Zscan2 – Zinc finger and SCAN domain-containing protein 2 in Mus musculus [Q07230]

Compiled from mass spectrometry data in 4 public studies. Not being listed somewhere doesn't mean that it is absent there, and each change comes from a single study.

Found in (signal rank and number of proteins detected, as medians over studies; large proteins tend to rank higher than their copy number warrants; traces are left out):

urine: #730 of 2000 (1 study)

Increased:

sorted male germ cells from mouse testis | round spermatids vs late diplotene spermatocytes | 2.6× (n=3)
sorted male germ cells from mouse testis | zygotene vs leptotene spermatocytes | 2.3× (n=3)

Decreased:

CD8+ T cells from wild-type mice | CD3/CD28 stimulation for 48 h vs not stimulated, Foxk1 knockout | quantified only in KO unstimulated (n=4)
testes of adult mice | Mov10l1 conditional knockout vs littermate control | quantified only in Control (n=5)